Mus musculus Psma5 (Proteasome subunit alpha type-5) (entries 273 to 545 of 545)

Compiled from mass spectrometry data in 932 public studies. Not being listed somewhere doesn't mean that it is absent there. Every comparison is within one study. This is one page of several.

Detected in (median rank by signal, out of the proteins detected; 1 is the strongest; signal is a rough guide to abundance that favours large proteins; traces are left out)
- extensor digitorum longus muscle | rank 740 of 3400 (2 studies, 640 to 850)
- heart | rank 750 of 3400 (35 studies, middle half 670 to 1100)
- heart left ventricle | rank 650 of 2500 (8 studies, middle half 600 to 820)
- heart endothelial cells | rank 370 of 820 (1 study)
- motor cortex | rank 590 of 2100 (1 study)
- bone marrow inflammatory monocytes | rank 1100 of 6700 (1 study)
- colon enterocytes | rank 500 of 1500 (1 study)
- bone marrow monocytes | rank 830 of 4100 (1 study)
- nucleus accumbens | rank 540 of 1700 (4 studies, 470 to 970)
- colon absorptive progenitor cells | rank 530 of 1600 (1 study)
- naive CD4+ T cells | rank 780 of 3500 (4 studies, 370 to 2000)
- spinal cord stem cell cultures | rank 940 of 4900 (1 study)
- sublingual gland | rank 840 of 3900 (1 study)
- brain endothelial cells | rank 750 of 3100 (7 studies, 370 to 960)
- cecal submucosal edema | rank 620 of 2100 (1 study)
- lymph node fibroblastic reticular cells | rank 720 of 2800 (1 study)
- B cells | rank 1100 of 6000 (3 studies, 610 to 1100)
- thoracic aorta | rank 920 of 4400 (2 studies, 520 to 1300)
- glomerulus | rank 900 of 4200 (5 studies, 580 to 2000)
- soleus muscle | rank 820 of 3500 (8 studies, middle half 660 to 880)
- cornea | rank 410 of 880 (1 study)
- lineage-negative bone marrow cells | rank 880 of 4000 (1 study)
- skeletal muscle fibers | rank 580 of 1700 (2 studies, 440 to 720)
- colon epithelial cells | rank 980 of 4700 (5 studies, 340 to 1100)
- visceral adipose tissue | rank 1100 of 6300 (2 studies, 560 to 1700)
- intestinal dendritic cells | rank 350 of 580 (1 study)
- 8-cell embryo | rank 630 of 1900 (4 studies, 380 to 800)
- NSC-34 cells | rank 1200 of 6300 (1 study)
- Th17 cells | rank 990 of 4600 (2 studies, 440 to 1500)
- EpH4 cells | rank 620 of 1800 (1 study)
- triceps brachii muscle | rank 650 of 2000 (1 study)
- rod photoreceptors | rank 480 of 1100 (1 study)
- cornea (Mus musculus with Homo sapiens) | rank 420 of 830 (1 study)
- medial prefrontal cortex | rank 720 of 2400 (1 study)
- ileum (Mus musculus with Schistosoma mansoni) | rank 480 of 1100 (1 study)
- amniotic fluid | rank 340 of 530 (1 study)
- muscle satellite cells | rank 770 of 2700 (1 study)
- hepatocellular carcinoma tumor | rank 500 of 1100 (1 study)
- lacrimal gland | rank 580 of 1500 (1 study)
- Hoxb8-FL cells | rank 770 of 2600 (1 study)
- activated CD4+ T cells | rank 1000 of 4600 (2 studies, 710 to 1400)
- ventral mesencephalon | rank 590 of 1500 (1 study)
- caudate putamen | rank 590 of 1500 (1 study)
- forebrain | rank 1100 of 4700 (2 studies, 430 to 1700)
- Purkinje cells | rank 810 of 2600 (1 study)
- liver endothelial cells | rank 1000 of 4100 (1 study)
- medial forebrain bundle | rank 620 of 1500 (1 study)
- ileum | rank 650 of 1600 (3 studies, 380 to 790)
- submandibular gland | rank 1000 of 3900 (1 study)
- cortical GFP-negative cells | rank 1000 of 3900 (2 studies, 570 to 1500)
- kidney cortex | rank 690 of 1700 (2 studies, 610 to 780)
- muscle-tendon junction | rank 980 of 3400 (1 study)
- aortic root | rank 840 of 2400 (1 study)
- aortic arch | rank 750 of 1900 (2 studies, 570 to 940)
- late 2-cell embryo | rank 1200 of 5200 (2 studies, 780 to 1700)
- reticulocytes | rank 780 of 2000 (1 study)
- intestinal crypt (Paneth cell-enriched) | rank 560 of 1000 (1 study)
- intestinal smooth muscle | rank 550 of 960 (1 study)
- abscess interface (Mus musculus with Staphylococcus aureus) | rank 840 of 2200 (1 study)
- gastrocnemius muscle | rank 930 of 2700 (7 studies, 350 to 1700)
- ear dermis | rank 810 of 2000 (1 study)
- Paneth cells | rank 1300 of 4600 (1 study)
- Paneth cells (Mus musculus with Salmonella enterica) | rank 1300 of 4600 (1 study)
- colon (Mus musculus with Citrobacter rodentium) | rank 1300 of 4700 (1 study)
- N9 microglia | rank 1500 of 6300 (1 study)
- 3T3-L1 adipocytes | rank 1100 of 3000 (1 study)
- induced regulatory T cells | rank 1200 of 3800 (1 study)
- superior mesenteric artery | rank 980 of 2400 (1 study)
- quadriceps muscle | rank 1100 of 3100 (3 studies, 980 to 1800)
- cortical astrocytes | rank 1600 of 6500 (1 study)
- urine | rank 910 of 2000 (1 study)
- small mesenteric artery | rank 670 of 1100 (1 study)
- flexor digitorum brevis muscle | rank 840 of 1700 (1 study)
- intestinal villus | rank 660 of 1000 (1 study)
- tendon | rank 1100 of 3000 (2 studies, 1100 to 1200)
- back skin dermis | rank 920 of 1900 (1 study)
- middle cerebral artery | rank 710 of 1100 (1 study)
- right atrium | rank 1700 of 5500 (2 studies, 740 to 2700)
- trachea | rank 850 of 1300 (1 study)
- left atrium | rank 1700 of 5300 (2 studies, 670 to 2800)
- alveolar type 2 cells | rank 1600 of 3700 (1 study)
- pulmonary artery smooth muscle cells | rank 1300 of 2200 (1 study)
- circle of Willis | rank 1700 of 4000 (1 study)
- cerebrospinal fluid | rank 1300 of 2200 (3 studies, 830 to 1400)
- dorsal root ganglion macrophages | rank 1200 of 1900 (1 study)
- dentate gyrus | rank 1800 of 3800 (2 studies, 490 to 3100)
- B16-F10 cells | rank 2500 of 7400 (1 study)
- blood myeloid cells | rank 2300 of 6000 (1 study)
- colon epithelium (Mus musculus with Citrobacter rodentium) | rank 2400 of 6300 (1 study)
- mixed forebrain culture | rank 1800 of 3300 (1 study)
- intestinal crypts | rank 1900 of 3800 (2 studies, 1700 to 2100)
- MH22a cells | rank 3100 of 6300 (1 study)
- gastric epithelial cells | rank 3000 of 4400 (1 study)

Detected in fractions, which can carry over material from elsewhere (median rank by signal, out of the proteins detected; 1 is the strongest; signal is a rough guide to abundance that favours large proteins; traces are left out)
- cortical neurons, membranes | rank 66 of 1900 (1 study)
- cortical cultures, culture medium (Mus musculus with Human alphaherpesvirus 1) | rank 95 of 2600 (1 study)
- cortical cultures, culture medium | rank 110 of 2500 (1 study)
- forebrain, ribosome-enriched fraction | rank 49 of 400 (1 study)
- brain microvessels, microvascular fragments | rank 240 of 9100 (1 study)
- brain endothelial cells, extracellular vesicles | rank 180 of 4900 (1 study)
- neocortex, 80S ribosomes | rank 130 of 2200 (1 study)
- mesothelial cells, cytosol | rank 190 of 4200 (1 study)
- C2C12 cells, nucleus | rank 230 of 5800 (1 study)
- C2C12 cells, extracellular vesicles | rank 69 of 540 (1 study)
- macrophages, ribosomes | rank 130 of 1400 (1 study)
- hippocampus, cytosol | rank 290 of 7800 (1 study)
- SCLC cells, extracellular vesicles | rank 160 of 2300 (1 study)
- embryonic fibroblasts, culture medium | rank 160 of 2300 (2 studies, 91 to 230)
- bone marrow, cytoplasm | rank 300 of 7300 (1 study)
- cortical neuron neurites, neurites | rank 240 of 4500 (1 study)
- small intestinal epithelial cells, cytosol | rank 250 of 4900 (1 study)
- MIN6 cells, culture medium | rank 120 of 1100 (1 study)
- gonadal white adipocytes, culture medium | rank 300 of 6900 (1 study)
- cerebral cortex, cytosol | rank 330 of 8200 (1 study)
- embryonic tissues, ribosomes | rank 90 of 570 (1 study)
- bone marrow neutrophils, neutrophil extracellular traps (Mus musculus with SFTS virus) | rank 250 of 4200 (1 study)
- RAW264.7 cells, culture medium | rank 110 of 680 (1 study)
- bone marrow neutrophils, neutrophil extracellular traps | rank 290 of 4600 (1 study)
- bone marrow-derived macrophages, culture medium | rank 150 of 1200 (1 study)
- astrocytes, culture medium | rank 260 of 3400 (1 study)
- embryonic stem cells, cytosol | rank 260 of 3300 (1 study)
- cortical neuron soma, soma | rank 350 of 5800 (1 study)
- brain, extracellular vesicles | rank 220 of 2300 (2 studies)
- primary neurons, culture medium | rank 100 of 470 (1 study)
- 9091 pancreatic cancer cells, culture medium | rank 240 of 2700 (1 study)
- cancer-associated fibroblasts, culture medium | rank 290 of 3400 (1 study)
- liver, membranes | rank 290 of 3500 (1 study)
- frontal cortex, synaptosomes | rank 280 of 3000 (1 study)
- pancreas, soluble fraction | rank 320 of 4000 (1 study)
- neocortex, polysomes | rank 230 of 2000 (1 study)
- hepatocytes, culture medium | rank 190 of 1400 (1 study)
- embryonic fibroblasts, cytoplasm | rank 240 of 2000 (1 study)
- C2C12 cells, cytoplasm | rank 460 of 6900 (1 study)
- stem cells, chromatin | rank 380 of 4300 (1 study)
- retina photoreceptor segments, photoreceptor segments | rank 320 of 3000 (1 study)
- cortical neurons, axons | rank 200 of 1100 (1 study)
- skeletal muscle, cytosol | rank 230 of 1500 (1 study)
- bone marrow c-Kit+ cells, culture medium | rank 190 of 1000 (1 study)
- Neuro-2a cells, soluble fraction | rank 220 of 1300 (1 study)
- hepatic stellate cells, cytosol | rank 340 of 3100 (1 study)
- cytotoxic T cells, extracellular vesicles | rank 150 of 590 (1 study)
- induced regulatory T cells, cell surface | rank 300 of 2400 (1 study)
- E0771 LM2 cells, plasma membrane | rank 370 of 3300 (1 study)
- bone marrow-derived macrophages, extracellular vesicles | rank 190 of 830 (1 study)
- embryonic fibroblasts, chromatin gradient fraction 2 | rank 290 of 1900 (1 study)
- hippocampus, soluble fraction | rank 260 of 1500 (1 study)
- primary hepatocytes, culture medium | rank 360 of 2900 (1 study)
- pancreatic cancer cells, culture medium | rank 380 of 2800 (1 study)
- embryonic stem cells, ribosome-associated proteins | rank 200 of 730 (1 study)
- liver, cytoplasm | rank 600 of 6600 (1 study)
- GT1-7 cells, mitochondria | rank 440 of 3400 (1 study)
- cerebellar neurons, axons | rank 260 of 1100 (1 study)
- MC38 cells, culture medium | rank 320 of 1800 (1 study)
- C2C12 myotubes, culture medium | rank 270 of 1200 (1 study)
- cytotoxic T cells, culture medium | rank 250 of 1000 (1 study)
- embryonic stem cells, ribosome pellet | rank 210 of 730 (1 study)
- MH-S cells, extracellular vesicles | rank 530 of 4300 (1 study)
- GT1-7 cells, light organelle pellet | rank 490 of 3500 (1 study)
- dental epithelium, cytoplasm | rank 240 of 790 (1 study)
- brain, membranes | rank 280 of 1100 (1 study)
- lung, nuclear extract | rank 740 of 7400 (1 study)
- splenic dendritic cells, intracellular compartment | rank 340 of 1500 (1 study)
- adipocytes, extracellular vesicles | rank 370 of 1800 (1 study)
- iKras PDAC cells, OOPS organic phase | rank 450 of 2600 (1 study)
- 8661 pancreatic cancer cells, culture medium | rank 460 of 2600 (1 study)
- lung, soluble fraction | rank 410 of 1900 (1 study)
- brain endothelial cells, culture medium | rank 440 of 2000 (1 study)
- embryonic fibroblasts, membranes | rank 620 of 3700 (1 study)
- liver, extracellular vesicles | rank 380 of 1400 (1 study)
- J774 macrophages, light membranes | rank 580 of 3100 (1 study)
- lung, extracellular vesicles | rank 540 of 2600 (1 study)
- small intestinal epithelial cells, membranes | rank 870 of 6400 (1 study)
- retina outer nuclear layer, outer nuclear layer | rank 620 of 3200 (1 study)
- liver, nuclear extract | rank 900 of 6500 (1 study)
- mesothelial cells, membranes | rank 910 of 6000 (1 study)
- MC3T3-E1 cells, matrix vesicles | rank 490 of 1600 (1 study)
- T-cell blasts, exosomes | rank 680 of 3100 (1 study)
- inferior colliculus, synaptosome-enriched P2 fraction | rank 840 of 4700 (1 study)
- lung, insoluble fraction | rank 550 of 2000 (1 study)
- hippocampus, synaptosomes | rank 890 of 5000 (3 studies, 700 to 1200)
- gastrocnemius muscle, soluble fraction | rank 850 of 4300 (1 study)
- kidney, nuclear extract | rank 1100 of 7200 (1 study)
- bone marrow, membranes | rank 1200 of 8500 (1 study)
- striatum, synaptosomes | rank 1200 of 7800 (1 study)
- dental epithelium, nucleus | rank 590 of 2000 (1 study)
- cerebral cortex, synaptoneurosomes | rank 1300 of 8600 (1 study)
- embryonic stem cells, nucleus | rank 1000 of 5400 (2 studies, 250 to 1800)
- cerebral cortex, synaptosomes | rank 1100 of 6400 (2 studies, 770 to 1400)
- primary myoblasts, cytoplasm | rank 860 of 3800 (1 study)
- liver, post-nuclear supernatant | rank 870 of 3800 (1 study)
- T-cell blasts, T-cell immunological synaptosomes | rank 850 of 3300 (1 study)
- brain, synaptoneurosomes | rank 980 of 4300 (1 study)
- retina, membranes | rank 1000 of 4200 (1 study)
- synaptosomes | rank 890 of 3000 (1 study)
- skeletal muscle, soluble fraction | rank 920 of 3100 (1 study)
- heart, membranes | rank 1100 of 3800 (2 studies, 770 to 1400)
- embryonic stem cells, chromatin | rank 1700 of 7900 (1 study)

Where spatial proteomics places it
- proteasome | kidney, liver, tibialis anterior muscle, E14TG2a cells

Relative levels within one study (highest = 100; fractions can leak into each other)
- thymus 100, spleen 67, lung 40, kidney 4
- liver 100, gonadal adipose tissue 88, skeletal muscle 83, subcutaneous white adipose tissue 83, down to bone marrow 25
- fractions of neural stem cells: cytosol 100, whole 51, nucleus 12
- fractions of 4T1 cells: 2800 g pellet 100, small extracellular vesicles 80, large extracellular vesicles 61, motile vesicles 43, down to blebbisomes 41

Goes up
- adipocyte-derived extracellular vesicles from epididymal white adipose tissue of male C57BL/6J mice, isolated by size-exclusion chromatography; obese vs lean mice, SEC-isolated AdEVs: 2.9x (n=4)
- primary B cells from mouse lymph nodes; activated vs naive: 1.5x (n=3)
- B cells purified from lymph nodes of adult C57BL/6 mice; anti-IgM (40 h) vs naive: 1.7x (n=3)
- B cells purified from lymph nodes of adult C57BL/6 mice; anti-IgM + anti-CD40 (40 h) vs naive: 1.7x (n=3)
- B cells purified from lymph nodes of adult C57BL/6 mice; anti-IgM + anti-CD40 + IL-4 (40 h) vs naive: 1.6x (n=3)
- blood plasma of haptoglobin-knockout mice; 5 days after Trypanosoma brucei brucei infection vs before infection, in haptoglobin-knockout mice: 1.7x (n=4)
- DTT/ACN-treated serum of adult male DBA/2 mice; malaria-associated ARDS at 7 days post-infection vs uninfected control: 5.2x (n=4)
- DTT/ACN-treated serum of adult male DBA/2 mice; malaria-associated ARDS at 9 days post-infection vs uninfected control: 56x (n=4)
- TCA/acetone-precipitated serum of adult male DBA/2 mice; malaria-associated ARDS at 7 days post-infection vs uninfected control: 3.1x (n=4)
- TCA/acetone-precipitated serum of adult male DBA/2 mice; malaria-associated ARDS at 9 days post-infection vs uninfected control: 4.2x (n=4)
- conditioned medium (secretome) of cultured wild-type mouse bone marrow-derived macrophages; M1 polarisation vs M0, wild-type macrophages: 1.6x (n=4)
- cerebellum of adult mice; insulin glargine vs vehicle, in Atm knockout: 2.2x (n=3)
- cerebrospinal fluid of mice; 18 months vs 3 months of age, A30P transgenic: 2.8x (n=6)
- decellularized extracellular matrix of colon from mice; DSS colitis day 10 vs healthy: 2.6x (n=5)
- forepaws of mice; RDEB vs wild type, 3-4 weeks old: 1.7x (n=3)
- heart tissue of mice; heterozygous Chchd10 mutant knock-in vs wild type: 1.4x (n=4)
- inguinal white adipose tissue of adult male C57BL/6J mice; high-fat diet-induced obesity vs chow-fed control: 1.9x (n=5)
- whole lenses of postnatal day 1 C57BL/6J mice vs whole lenses of embryonic day 15.5 C57BL/6J mice; postnatal day 1 vs embryonic day 15.5, wild type: 1.4x (n=3)
- cytoplasmic fraction of livers from 3-month-old C57BL/6 mice; hepatocyte-specific Atg7 knockout vs control: 1.7x
- matrix vesicles isolated from extracellular matrix of MC3T3-E1 mouse osteoblast cultures; day 21 vs day 7 of osteogenic differentiation: 1.5x (n=3)
- detergent-insoluble fraction of mouse Neuro-2a neuroblastoma cells; 2.5 µM MG132 vs DMSO, 8 h: 4x (n=3)
- detergent-insoluble fraction of mouse Neuro-2a neuroblastoma cells; 5 µM MG132 vs DMSO, 8 h: 5.9x (n=3)
- oocytes isolated from mouse ovaries; postnatal day 15 vs day 10: 1.5x (n=6)
- phagosomes isolated from RAW264.7 mouse macrophages; IFN-γ activation vs resting: 2.2x (n=3)
- superior mesenteric artery of 14-week-old mice; smooth muscle-specific LRP1 knockout vs wild type: 2.5x (n=4)

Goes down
- brown adipose tissue of mice; 12 weeks high-fat diet vs chow diet, in wild type: 1.7x (n=4)
- EpCAM+ colonic epithelial cells sorted from distal colon of C57BL/6 mice; CRM12 C. rodentium-attached cells (6 dpi) vs uninfected: 1.3x (n=3)
- mouse embryonic fibroblasts and early iPSC colonies during reprogramming with Yamanaka factors; CYLD-deficient vs wild-type, day 3 of reprogramming: 1.5x (n=3)
- mouse embryonic fibroblasts and early iPSC colonies during reprogramming with Yamanaka factors; CYLD-deficient vs wild-type, day 4 of reprogramming: 2x (n=3)
- conditioned Opti-MEM medium (secretome) of doxycycline-induced Cas9 mouse embryonic fibroblasts; Dmxl1 and Dmxl2 double knockout vs control sgRNA: 1.7x (n=5)
- extracellular vesicles from J774 mouse macrophage cultures; Coxiella burnetii infection vs uninfected: 1.7x
- ultrapure mitochondria isolated from liver of adult male C57BL/6N mice on a high-fat diet; IMT vs vehicle, both on a high-fat diet: 1.7x (n=3)
- oocyte-like cells (mini-oocytes) induced in culture from mouse embryonic stem cells vs fully grown oocytes collected from ovaries of mice; 4F mini-oocytes (day 21) vs in vivo fully grown oocytes: 1.8x (n=3)
- oocyte-like cells (mini-oocytes) induced in culture from mouse embryonic stem cells vs fully grown oocytes collected from ovaries of mice; 8F mini-oocytes (day 21) vs in vivo fully grown oocytes: 1.7x (n=3)
- mouse NIH/3T3 fibroblasts; cycloheximide vs control: 1.5x (n=4)
- sorted male germ cells from mouse testis; zygotene vs leptotene spermatocytes: 1.9x (n=3)

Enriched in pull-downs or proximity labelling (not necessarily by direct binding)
- immunoprecipitates from the cytoplasmic fraction of mouse B16 melanoma cells; anti-EZH2 pull-down vs IgG control: 2x (n=3)
- BiCAP GFP-trap pull-downs of FAM134B1-Venus fragment complexes from C2C12 myotubes; doxycycline-induced V2 complementation vs no doxycycline: 3.4x (n=4)
- BiCAP GFP-trap pull-downs of FAM134B1-Venus fragment complexes from C2C12 myotubes; FAM134B1/FAM134B2 complex pull-down vs uninduced control: 2.6x (n=4)
- affinity pull-downs from cultured mouse cells; TBK1 pull-down vs GFP alone: 2.3x (n=8)
- affinity pull-downs from cultured mouse cells; TUBA4A pull-down vs GFP alone: 2.9x (n=8)
- acyl-biotin exchange pull-downs from immortalized mouse bone marrow-derived macrophages; hydroxylamine-treated vs no-hydroxylamine control, untreated cells: 3.6x (n=3)
- acyl-biotin exchange pull-downs from immortalized mouse bone marrow-derived macrophages; hydroxylamine-treated vs no-hydroxylamine control, LPS-stimulated cells: 4.9x (n=3)
- pull-downs with avidin beads from mouse liver lysate; RACK2 pull-down vs beads without RACK2: 81x (n=2)
- RIME antibody pull-downs from mouse Neuro-2a cells; anti-ARGLU1 pull-down vs IgG, both dexamethasone-treated: quantified only in ARGLU1 dexamethasone (n=2)
- streptavidin pull-downs from mouse N2a cells stably expressing myc-APEX2-CCNF; APEX2-CCNF biotinylation with biotin-phenol vs without biotin-phenol: quantified only in with biotin-phenol (n=3)

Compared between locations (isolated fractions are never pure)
- extracellular vesicles from mouse 4T1 breast cancer cells; MoVes vs small EVs: 1.6x lower (n=3)
- extracellular vesicles from mouse 4T1 breast cancer cells; MoVes vs large EVs: 1.6x lower (n=3)
- Mus musculus; brain capillary fraction vs whole brain lysate: 2.7x lower (n=4)
- Mus musculus; GFP-positive interneurons vs GFP-negative cells, both sham: 1.6x higher (n=6)
- Mus musculus; cTECs vs mTECs: 1.3x higher (n=3)
- Mus musculus; heart vs skeletal muscle: 1.4x lower (n=4)
- Mus musculus nuclear extract; kidney vs liver, ZT10: 2.2x lower (n=3)
- Mus musculus liver; pericentric heterochromatin vs whole nuclei, liver: 17x lower (n=3)
- Mus musculus; liver vs brain: 1.6x higher (n=2)
- Mus musculus; lung vs kidney: 8.5x higher (n=3)
- mouse neural stem cells; nucleus vs whole cell input: 4.3x lower (n=4)
- mouse neural stem cells; nucleus vs cytosol: 8.5x lower (n=4)
- Mus musculus; outer nuclear layer vs photoreceptor segments, in control mice: 2.4x lower (n=6)
- Mus musculus T-cell blasts; TIS vs parental cell lysate: 3x lower (n=3)
- Mus musculus T-cell blasts; TIS vs parental cell lysate: 1.9x lower (n=3)

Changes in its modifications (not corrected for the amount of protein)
- S16 phosphorylation (Q9Z2U1): 3T3-L1 adipocytes differentiated in culture from fibroblasts; insulin stimulation vs no insulin, both untreated: 3.1x higher (n=4)
- S16 phosphorylation (Q9Z2U1): mouse 3T3-L1 adipocytes differentiated in culture; insulin (100 nM, 10 min) vs no insulin, in control cells: 5.1x higher (n=6)
- S16 phosphorylation (Q9Z2U1): mouse 3T3-L1 adipocytes differentiated in culture; insulin (100 nM, 10 min) vs no insulin, in chronic insulin-treated cells: 2.9x higher (n=4)
- S16 phosphorylation (Q9Z2U1): mouse 3T3-L1 adipocytes differentiated in culture; insulin (100 nM, 10 min) vs no insulin, in dexamethasone-treated cells: 5x higher (n=4)
- S16 phosphorylation (Q9Z2U1): mouse 3T3-L1 adipocytes differentiated in culture; insulin (100 nM, 10 min) vs no insulin, in TNF-treated cells: 3.3x higher (n=4); this study has 4 more such comparisons
- S16 phosphorylation (Q9Z2U1): quiescent primary lung fibroblasts from mice, grown to confluence in culture; 32 °C vs 37 °C, both in 350 mOsm/l medium: 1.6x lower (n=2)
- S56 phosphorylation (Q9Z2U1): mouse 3T3-L1 adipocytes differentiated in culture; chronic insulin vs untreated, both insulin-stimulated: 1.8x higher (n=4)
- S56 phosphorylation (Q9Z2U1): mouse 3T3-L1 adipocytes differentiated in culture; TNF vs untreated, both unstimulated: 1.6x higher (n=4)
- S56 phosphorylation (P28066): Erk1-knockout, Erk2-null mouse embryonic stem cells expressing analogue-sensitive Erk2 Q103A and inducible cRAF-ErT2; 4OHT induction of cRAF-ErT2 (2 h) vs non-induced, both with DMSO: 2.3x higher (n=3)
- S56 phosphorylation (P28066): Erk1-knockout, Erk2-null mouse embryonic stem cells expressing analogue-sensitive Erk2 Q103A and inducible cRAF-ErT2; 1-NM-PP1 vs DMSO pretreatment, both with 4OHT induction: 2x lower (n=3)
- Y26 phosphotyrosine (Q9Z2U1): mouse NMuMG mammary epithelial cells stably expressing the indicated construct; Fgfr2 lacking exon 18 vs full-length Fgfr2: 3.2x higher (n=3)